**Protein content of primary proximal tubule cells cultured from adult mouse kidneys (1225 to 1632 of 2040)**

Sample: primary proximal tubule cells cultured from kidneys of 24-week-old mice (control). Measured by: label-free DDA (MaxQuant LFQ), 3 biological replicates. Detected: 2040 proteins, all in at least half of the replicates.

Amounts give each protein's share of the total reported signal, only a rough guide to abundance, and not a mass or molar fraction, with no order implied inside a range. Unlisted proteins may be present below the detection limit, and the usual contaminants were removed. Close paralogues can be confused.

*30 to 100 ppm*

| Gene name | Name |
| --- | --- |
| Aars1 | Alanine--tRNA ligase, cytoplasmic |
| Aarsd1 | Alanyl-tRNA editing protein Aarsd1 |
| Aass | Alpha-aminoadipic semialdehyde synthase, mitochondrial |
| Abhd11 | sn-1-specific diacylglycerol lipase ABHD11 |
| Acadvl | Very long-chain specific acyl-CoA dehydrogenase, mitochondrial |
| Acbd5 | Acyl-CoA-binding domain-containing protein 5 |
| Acin1 | Apoptotic chromatin condensation inducer in the nucleus |
| Actr2 | Actin-related protein 2 |
| Acy1 | Aminoacylase-1 |
| Adgre5 | Adhesion G protein-coupled receptor E5 |
| Adh5 | Alcohol dehydrogenase class-3 |
| Adi1 | Acireductone dioxygenase |
| Afdn | Afadin |
| Agrn | Agrin |
| Ahsa1 | Activator of 90 kDa heat shock protein ATPase homolog 1 |
| Akr1c21/Akr1c18/Akr1c6 | Aldo-keto reductase family 1 member C21 |
| Alcam | CD166 antigen |
| Aldh9a1 | 4-trimethylaminobutyraldehyde dehydrogenase |
| Ank3 | Ankyrin-3 |
| Api5 | Apoptosis inhibitor 5 |
| Arf4 | ADP-ribosylation factor 4 |
| Arfgap1 | ADP-ribosylation factor GTPase-activating protein 1 |
| Arg2 | Arginase-2, mitochondrial |
| Arpc3 | Actin-related protein 2/3 complex subunit 3 |
| Atp5f1c | ATP synthase F(1) complex subunit gamma, mitochondrial |
| Atp6v1h | V-type proton ATPase subunit H |
| Atxn2 | Ataxin-2 |
| Bax | Apoptosis regulator BAX |
| Bcap31 | B-cell receptor-associated protein 31 |
| Blmh | Bleomycin hydrolase |
| Bloc1s5 | Biogenesis of lysosome-related organelles complex 1 subunit 5 |
| Blvra | Biliverdin reductase A |
| Bola3 | BolA-like protein 3 |
| Bpnt1 | 3'(2'),5'-bisphosphate nucleotidase 1 |
| Bsdc1 | BSD domain-containing protein 1 |
| Bub3 | Mitotic checkpoint protein BUB3 |
| Ca13 | Carbonic anhydrase 13 |
| Camk2d | Calcium/calmodulin-dependent protein kinase type II subunit delta |
| Capn2 | Calpain-2 catalytic subunit |
| Cav1 | Caveolin-1 |
| Cavin2 | Caveolae-associated protein 2 |
| Cbfb | Core-binding factor subunit beta |
| Cbr3 | Carbonyl reductase [NADPH] 3 |
| Ccdc47 | PAT complex subunit CCDC47 |
| Cct4 | T-complex protein 1 subunit delta |
| Cct8 | T-complex protein 1 subunit theta |
| Cd14 | Monocyte differentiation antigen CD14 |
| Cd200 | OX-2 membrane glycoprotein |
| Cd68 | Macrosialin |
| Cd81 | CD81 antigen |
| Cd82 | CD82 antigen |
| Cdc34 | Ubiquitin-conjugating enzyme E2 R1 |
| Cdc5l | Cell division cycle 5-like protein |
| Cdk4 | Cyclin-dependent kinase 4 |
| Cdkn1b | Cyclin-dependent kinase inhibitor 1B |
| Cdkn2aipnl | CDKN2AIP N-terminal-like protein |
| Cdkn2b | Cyclin-dependent kinase 4 inhibitor B |
| Cep170 | Centrosomal protein of 170 kDa |
| Ces2c | Acylcarnitine hydrolase |
| Cetn2 | Centrin-2 |
| Cfap36 | Cilia- and flagella-associated protein 36 |
| Cggbp1 | CGG triplet repeat-binding protein 1 |
| Cgref1 | Cell growth regulator with EF hand domain protein 1 |
| Chdh | Choline dehydrogenase, mitochondrial |
| Chmp1b2/Chmp1b1 | Charged multivesicular body protein 1B2 |
| Chmp6 | Charged multivesicular body protein 6 |
| Ciao1 | Probable cytosolic iron-sulfur protein assembly protein CIAO1 |
| Ckmt1 | Creatine kinase U-type, mitochondrial |
| Cks1b | Cyclin-dependent kinases regulatory subunit 1 |
| Clpx | ATP-dependent clpX-like chaperone, mitochondrial |
| Cltc | Clathrin heavy chain 1 |
| Coa7 | Cytochrome c oxidase assembly factor 7 |
| Cobl | Protein cordon-bleu |
| Col4a1 | Collagen alpha-1(IV) chain |
| Col4a2 | Collagen alpha-2(IV) chain |
| Commd9 | COMM domain-containing protein 9 |
| Cpe | Carboxypeptidase E |
| Cspg4 | Chondroitin sulfate proteoglycan 4 |
| Cwc27 | Spliceosome-associated protein CWC27 homolog |
| Dars1 | Aspartate--tRNA ligase, cytoplasmic |
| Dctn6 | Dynactin subunit 6 |
| Ddrgk1 | DDRGK domain-containing protein 1 |
| Ddx1 | ATP-dependent RNA helicase DDX1 |
| Dhrs4 | Dehydrogenase/reductase SDR family member 4 |
| Dlg1 | Disks large homolog 1 |
| Dnaja3 | DnaJ homolog subfamily A member 3, mitochondrial |
| Dnajb4 | DnaJ homolog subfamily B member 4 |
| Dnajb6 | DnaJ homolog subfamily B member 6 |
| Dnajc7 | DnaJ homolog subfamily C member 7 |
| Dnpep | Aspartyl aminopeptidase |
| Dpp7 | Dipeptidyl peptidase 2 |
| Drap1 | Dr1-associated corepressor |
| Eef1e1 | Eukaryotic translation elongation factor 1 epsilon-1 |
| Eif1ad | Probable RNA-binding protein EIF1AD |
| Eif4g1 | Eukaryotic translation initiation factor 4 gamma 1 |
| Emb | Embigin |
| Epn3 | Epsin-3 |
| Eps15 | Epidermal growth factor receptor substrate 15 |
| Eps8 | Epidermal growth factor receptor kinase substrate 8 |
| Ero1a | ERO1-like protein alpha |
| Exosc6 | Exosome complex component MTR3 |
| F11r | Junctional adhesion molecule A |
| Fam151a | Protein FAM151A |
| Fam177a1 | Protein FAM177A1 |
| Fam98b | Protein FAM98B |
| Farsa | Phenylalanine--tRNA ligase alpha subunit |
| Fdx2 | Ferredoxin-2, mitochondrial |
| Fen1 | Flap endonuclease 1 |
| Fkbp9 | Peptidyl-prolyl cis-trans isomerase FKBP9 |
| Fn1 | Fibronectin |
| Fst | Follistatin |
| Galk1 | Galactokinase |
| Galns | N-acetylgalactosamine-6-sulfatase |
| Gamt | Guanidinoacetate N-methyltransferase |
| Gatad2b | Transcriptional repressor p66-beta |
| Gatd1 | Glutamine amidotransferase-like class 1 domain-containing protein 1 |
| Gba1 | Lysosomal acid glucosylceramidase |
| Gfer | FAD-linked sulfhydryl oxidase ALR |
| Ggh | Gamma-glutamyl hydrolase |
| Gigyf2 | GRB10-interacting GYF protein 2 |
| Gk | Glycerol kinase |
| Glb1 | Beta-galactosidase |
| Glg1 | Golgi apparatus protein 1 |
| Glipr2 | Golgi-associated plant pathogenesis-related protein 1 |
| Glod5 | Glyoxalase domain-containing protein 5 |
| Glul | Glutamine synthetase |
| Gmpr | GMP reductase 1 |
| Golm2 | Protein GOLM2 |
| Gphn | Gephyrin |
| Gprc5a | Retinoic acid-induced protein 3 |
| Gpx1 | Glutathione peroxidase 1 |
| Grn | Progranulin |
| Grsf1 | G-rich sequence factor 1 |
| Gsta3 | Glutathione S-transferase A3 |
| Gstz1 | Maleylacetoacetate isomerase |
| Guca2b | Guanylate cyclase activator 2B |
| Guk1 | Guanylate kinase |
| Gusb | Beta-glucuronidase |
| Gyg1 | Glycogenin-1 |
| H1-0 | Histone H1.0 |
| H2-K1 | H-2 class I histocompatibility antigen, K-D alpha chain |
| Hars1 | Histidine--tRNA ligase, cytoplasmic |
| Hexa | Beta-hexosaminidase subunit alpha |
| Hexb | Beta-hexosaminidase subunit beta |
| Hmg20a | High mobility group protein 20A |
| Hmgcl | Hydroxymethylglutaryl-CoA lyase, mitochondrial |
| Hmgcs1 | Hydroxymethylglutaryl-CoA synthase, cytoplasmic |
| Hnrnpul1 | Heterogeneous nuclear ribonucleoprotein U-like protein 1 |
| Hnrnpul2 | Heterogeneous nuclear ribonucleoprotein U-like protein 2 |
| Hook3 | Protein Hook homolog 3 |
| Hs1bp3 | HCLS1-binding protein 3 |
| Hscb | Iron-sulfur cluster co-chaperone protein HscB |
| Hsph1 | Heat shock protein 105 kDa |
| Ifi35 | Interferon-induced 35 kDa protein homolog |
| Ilf3 | Interleukin enhancer-binding factor 3 |
| Impa1 | Inositol monophosphatase 1 |
| Ipo5 | Importin-5 |
| Iqgap1 | Ras GTPase-activating-like protein IQGAP1 |
| Irf3 | Interferon regulatory factor 3 |
| Isyna1 | Inositol-3-phosphate synthase 1 |
| Itga5 | Integrin alpha-5 |
| Ivl | Involucrin |
| Jund | Transcription factor JunD |
| Kars1 | Lysine--tRNA ligase |
| Kcmf1 | E3 ubiquitin-protein ligase KCMF1 |
| Klc4 | Kinesin light chain 4 |
| Lamb2 | Laminin subunit beta-2 |
| Ldlr | Low-density lipoprotein receptor |
| Letm1 | Mitochondrial proton/calcium exchanger protein |
| Lgalsl | Galectin-related protein |
| Limd1 | LIM domain-containing protein 1 |
| Lmnb2 | Lamin-B2 |
| Lonp1 | Lon protease homolog, mitochondrial |
| Lrrc20 | Leucine-rich repeat-containing protein 20 |
| Luc7l2 | Putative RNA-binding protein Luc7-like 2 |
| Luzp1 | Leucine zipper protein 1 |
| Lyar | Cell growth-regulating nucleolar protein |
| Lztfl1 | Leucine zipper transcription factor-like protein 1 |
| Map2k1 | Dual specificity mitogen-activated protein kinase kinase 1 |
| Mapt | Microtubule-associated protein tau |
| Mat2b | Methionine adenosyltransferase 2 subunit beta |
| Mbd2 | Methyl-CpG-binding domain protein 2 |
| Mbd3 | Methyl-CpG-binding domain protein 3 |
| Mdp1 | Magnesium-dependent phosphatase 1 |
| Me1 | NADP-dependent malic enzyme |
| Mep1a | Meprin A subunit alpha |
| Mfap1b/Mfap1a | Microfibrillar-associated protein 1B |
| Misp | Mitotic interactor and substrate of PLK1 |
| Mme | Neprilysin |
| Mob1a/Mob1b | MOB kinase activator 1A |
| Mpst | 3-mercaptopyruvate sulfurtransferase |
| Mrpl17 | Large ribosomal subunit protein bL17m |
| Mrpl38 | Large ribosomal subunit protein mL38 |
| Mrpl42 | Large ribosomal subunit protein mL42 |
| Mrpl43 | Large ribosomal subunit protein mL43 |
| Mrpl46 | Large ribosomal subunit protein mL46 |
| Mrpl54 | Large ribosomal subunit protein mL54 |
| Mrps22 | Small ribosomal subunit protein mS22 |
| Mrps23 | Small ribosomal subunit protein mS23 |
| Mrps9 | Small ribosomal subunit protein uS9m |
| Mtres1 | Mitochondrial transcription rescue factor 1 |
| Myh10 | Myosin-10 |
| Napa | Alpha-soluble NSF attachment protein |
| Ncald | Neurocalcin-delta |
| Ncs1 | Neuronal calcium sensor 1 |
| Ndel1 | Nuclear distribution protein nudE-like 1 |
| Ndufa13 | NADH dehydrogenase [ubiquinone] 1 alpha subcomplex subunit 13 |
| Ndufa2 | NADH dehydrogenase [ubiquinone] 1 alpha subcomplex subunit 2 |
| Ndufb9 | NADH dehydrogenase [ubiquinone] 1 beta subcomplex subunit 9 |
| Ndufs2 | NADH dehydrogenase [ubiquinone] iron-sulfur protein 2, mitochondrial |
| Ndufv1 | NADH dehydrogenase [ubiquinone] flavoprotein 1, mitochondrial |
| Nectin2 | Nectin-2 |
| Nedd4 | E3 ubiquitin-protein ligase NEDD4 |
| Nelfe | Negative elongation factor E |
| Nfya | Nuclear transcription factor Y subunit alpha |
| Niban2 | Protein Niban 2 |
| Nit2 | Omega-amidase NIT2 |
| Nmral1 | NmrA-like family domain-containing protein 1 |
| Nono | Non-POU domain-containing octamer-binding protein |
| Nqo2 | Ribosyldihydronicotinamide dehydrogenase [quinone] |
| Nras | GTPase NRas |
| Ntmt1 | N-terminal Xaa-Pro-Lys N-methyltransferase 1 |
| Numa1 | Nuclear mitotic apparatus protein 1 |
| Nup58 | Nucleoporin p58/p45 |
| Nup98 | Nuclear pore complex protein Nup98-Nup96 |
| Ociad1 | OCIA domain-containing protein 1 |
| Pacsin3 | Protein kinase C and casein kinase II substrate protein 3 |
| Paip1 | Polyadenylate-binding protein-interacting protein 1 |
| Palm3 | Paralemmin-3 |
| Pcca | Propionyl-CoA carboxylase alpha chain, mitochondrial |
| Pck2 | Phosphoenolpyruvate carboxykinase [GTP], mitochondrial |
| Pdzd11 | PDZ domain-containing protein 11 |
| Pecr | Peroxisomal trans-2-enoyl-CoA reductase |
| Peg3 | Paternally-expressed gene 3 protein |
| Pepd | Xaa-Pro dipeptidase |
| Pfas | Phosphoribosylformylglycinamidine synthase |
| Pgam2 | Phosphoglycerate mutase 2 |
| Pgm1 | Phosphoglucomutase-1 |
| Picalm | Phosphatidylinositol-binding clathrin assembly protein |
| Pip4k2c | Phosphatidylinositol 5-phosphate 4-kinase type-2 gamma |
| Pitpnb | Phosphatidylinositol transfer protein beta isoform |
| Plaur | Urokinase plasminogen activator surface receptor |
| Plin2 | Perilipin-2 |
| Plod2 | Procollagen-lysine,2-oxoglutarate 5-dioxygenase 2 |
| Pnpo | Pyridoxine-5'-phosphate oxidase |
| Pole3 | DNA polymerase epsilon subunit 3 |
| Polr2c | DNA-directed RNA polymerase II subunit RPB3 |
| Polr2j | DNA-directed RNA polymerase II subunit RPB11 |
| Por | NADPH--cytochrome P450 reductase |
| Ppfibp1 | Liprin-beta-1 |
| Ppil3 | Peptidyl-prolyl cis-trans isomerase-like 3 |
| Ppm1b | Protein phosphatase 1B |
| Ppp1cc | Serine/threonine-protein phosphatase PP1-gamma catalytic subunit |
| Ppp1r11 | E3 ubiquitin-protein ligase PPP1R11 |
| Ppp1r13l | RelA-associated inhibitor |
| Ppp2r2a | Serine/threonine-protein phosphatase 2A 55 kDa regulatory subunit B alpha isoform |
| Ppp4r2 | Serine/threonine-protein phosphatase 4 regulatory subunit 2 |
| Prep | Prolyl endopeptidase |
| Prkar2a | cAMP-dependent protein kinase type II-alpha regulatory subunit |
| Prkra | Interferon-inducible double-stranded RNA-dependent protein kinase activator A |
| Prom1 | Prominin-1 |
| Prr15 | Proline-rich protein 15 |
| Prrc2a | Protein PRRC2A |
| Prrc2b | Protein PRRC2B |
| Psma6 | Proteasome subunit alpha type-6 |
| Psmb6 | Proteasome subunit beta type-6 |
| Psmd13 | 26S proteasome non-ATPase regulatory subunit 13 |
| Psmd14 | 26S proteasome non-ATPase regulatory subunit 14 |
| Psmd8 | 26S proteasome non-ATPase regulatory subunit 8 |
| Psme2 | Proteasome activator complex subunit 2 |
| Psph | Phosphoserine phosphatase |
| Ptges2 | Prostaglandin E synthase 2 |
| Ptprk | Receptor-type tyrosine-protein phosphatase kappa |
| Ptrh2 | Peptidyl-tRNA hydrolase 2, mitochondrial |
| Pttg1ip | Pituitary tumor-transforming gene 1 protein-interacting protein |
| Purb | Transcriptional regulator protein Pur-beta |
| Pycr3 | Pyrroline-5-carboxylate reductase 3 |
| Qdpr | Dihydropteridine reductase |
| Rab10 | Ras-related protein Rab-10 |
| Rab14 | Ras-related protein Rab-14 |
| Rab18 | Ras-related protein Rab-18 |
| Rae1 | mRNA export factor |
| Rai14 | Ankycorbin |
| Raly | RNA-binding protein Raly |
| Rbm14 | RNA-binding protein 14 |
| Rbm17 | Splicing factor 45 |
| Rbm42 | RNA-binding protein 42 |
| Rbms1 | RNA-binding motif, single-stranded-interacting protein 1 |
| Rbms2 | RNA-binding motif, single-stranded-interacting protein 2 |
| Rbpms2 | RNA-binding protein with multiple splicing 2 |
| Rbx1 | E3 ubiquitin-protein ligase RBX1 |
| Rcc1 | Regulator of chromosome condensation |
| Rhog | Rho-related GTP-binding protein RhoG |
| Rnf126 | E3 ubiquitin-protein ligase RNF126 |
| Rpa2 | Replication protein A 32 kDa subunit |
| Rpl14 | Large ribosomal subunit protein eL14 |
| Rpl15 | Large ribosomal subunit protein eL15 |
| Rpl27a | Large ribosomal subunit protein uL15 |
| Rpl6 | Large ribosomal subunit protein eL6 |
| Rpl7a | Large ribosomal subunit protein eL8 |
| Rprd1b | Regulation of nuclear pre-mRNA domain-containing protein 1B |
| Rps11 | Small ribosomal subunit protein uS17 |
| Rps15a | Small ribosomal subunit protein uS8 |
| Rps23 | Small ribosomal subunit protein uS12 |
| Rps26 | Small ribosomal subunit protein eS26 |
| Rps3 | Small ribosomal subunit protein uS3 |
| Rps9 | Small ribosomal subunit protein uS4 |
| Rrp1 | Ribosomal RNA processing protein 1 homolog A |
| S100a14 | Protein S100-A14 |
| S100a16 | Protein S100-A16 |
| Sae1 | SUMO-activating enzyme subunit 1 |
| Samm50 | Sorting and assembly machinery component 50 homolog |
| Sardh | Sarcosine dehydrogenase, mitochondrial |
| Sart1 | U4/U6.U5 tri-snRNP-associated protein 1 |
| Scrib | Protein scribble homolog |
| Scrn2 | Secernin-2 |
| Sdf2 | Stromal cell-derived factor 2 |
| Sdf4 | 45 kDa calcium-binding protein |
| Sec16a | Protein transport protein Sec16A |
| Sec31a | Protein transport protein Sec31A |
| Septin9 | Septin-9 |
| Serf2/Serf1 | Small EDRK-rich factor 2 |
| Setd7 | Histone-lysine N-methyltransferase SETD7 |
| Sh3glb2 | Endophilin-B2 |
| Shroom4 | Protein Shroom4 |
| Shtn1 | Shootin-1 |
| Skic8 | Superkiller complex protein 8 |
| Smpdl3a | Cyclic GMP-AMP phosphodiesterase SMPDL3A |
| Smpdl3b | Acid sphingomyelinase-like phosphodiesterase 3b |
| Smyd5 | Protein-lysine N-trimethyltransferase SMYD5 |
| Snca | Alpha-synuclein |
| Snd1 | Staphylococcal nuclease domain-containing protein 1 |
| Snrpa | U1 small nuclear ribonucleoprotein A |
| Snx2 | Sorting nexin-2 |
| Snx6 | Sorting nexin-6 |
| Snx7 | Sorting nexin-7 |
| Snx9 | Sorting nexin-9 |
| Sp1 | Transcription factor Sp1 |
| Sparc | SPARC |
| Specc1 | Cytospin-B |
| Specc1l | Cytospin-A |
| Srp9 | Signal recognition particle 9 kDa protein |
| Srsf1 | Serine/arginine-rich splicing factor 1 |
| Srsf5 | Serine/arginine-rich splicing factor 5 |
| Ssna1 | Microtubule nucleation factor SSNA1 |
| Ssr4 | Translocon-associated protein subunit delta |
| Ssu72 | RNA polymerase II subunit A C-terminal domain phosphatase SSU72 |
| Stard5 | StAR-related lipid transfer protein 5 |
| Stau1 | Double-stranded RNA-binding protein Staufen homolog 1 |
| Strn3 | Striatin-3 |
| Stx3 | Syntaxin-3 |
| Sucla2 | Succinate--CoA ligase [ADP-forming] subunit beta, mitochondrial |
| Suox | Sulfite oxidase, mitochondrial |
| Swap70 | Switch-associated protein 70 |
| Swi5 | DNA repair protein SWI5 homolog |
| Synj2bp | Synaptojanin-2-binding protein |
| Synrg | Synergin gamma |
| Tacstd2 | Tumor-associated calcium signal transducer 2 |
| Tcerg1 | Transcription elongation regulator 1 |
| Tcp1 | T-complex protein 1 subunit alpha |
| Tfam | Transcription factor A, mitochondrial |
| Tgoln1/Tgoln2 | Trans-Golgi network integral membrane protein 1 |
| Thbs1 | Thrombospondin-1 |
| Thumpd1 | THUMP domain-containing protein 1 |
| Thyn1 | Thymocyte nuclear protein 1 |
| Tiprl | TIP41-like protein |
| Tmed2 | Transmembrane emp24 domain-containing protein 2 |
| Tmem9b | Transmembrane protein 9B |
| Tmf1 | TATA element modulatory factor |
| Tnfaip8 | Tumor necrosis factor alpha-induced protein 8 |
| Tomm5 | Mitochondrial import receptor subunit TOM5 homolog |
| Tomm70 | Mitochondrial import receptor subunit TOM70 |
| Tpbg | Trophoblast glycoprotein |
| Trap1 | Heat shock protein 75 kDa, mitochondrial |
| Treh | Trehalase |
| Trmt5 | tRNA (guanine(37)-N(1))-methyltransferase |
| Tsfm | Elongation factor Ts, mitochondrial |
| Txlna | Alpha-taxilin |
| Txnrd1 | Thioredoxin reductase 1, cytoplasmic |
| U2af2 | Splicing factor U2AF 65 kDa subunit |
| Ube2f | NEDD8-conjugating enzyme UBE2F |
| Ube2g2 | Ubiquitin-conjugating enzyme E2 G2 |
| Ube2r2 | Ubiquitin-conjugating enzyme E2 R2 |
| Ubxn4 | UBX domain-containing protein 4 |
| Ufc1 | Ubiquitin-fold modifier-conjugating enzyme 1 |
| Ugp2 | UTP--glucose-1-phosphate uridylyltransferase |
| Ugt1a7 | UDP-glucuronosyltransferase 1A7 |
| Unc119b | Protein unc-119 homolog B |
| Uqcrq | Cytochrome b-c1 complex subunit 8 |
| Urod | Uroporphyrinogen decarboxylase |
| Uso1 | General vesicular transport factor p115 |
| Vcam1 | Vascular cell adhesion protein 1 |
| Vil1 | Villin-1 |
| Vma22 | Vacuolar ATPase assembly protein VMA22 |
| Vps25 | Vacuolar protein-sorting-associated protein 25 |
| Vps35 | Vacuolar protein sorting-associated protein 35 |
| Vps37c | Vacuolar protein sorting-associated protein 37C |
| Vps4a | Vacuolar protein sorting-associated protein 4A |
| Vti1a | Vesicle transport through interaction with t-SNAREs homolog 1A |
| Washc1 | WASH complex subunit 1 |
| Xylb | Xylulose kinase |
| Ythdf2 | YTH domain-containing family protein 2 |
| Ythdf3 | YTH domain-containing family protein 3 |
| Yy1 | Transcriptional repressor protein YY1 |
| Zbtb8os | Protein archease |
| Zcchc8 | Zinc finger CCHC domain-containing protein 8 |
| Znf830 | Zinc finger protein 830 |
| Znrd2 | Protein ZNRD2 |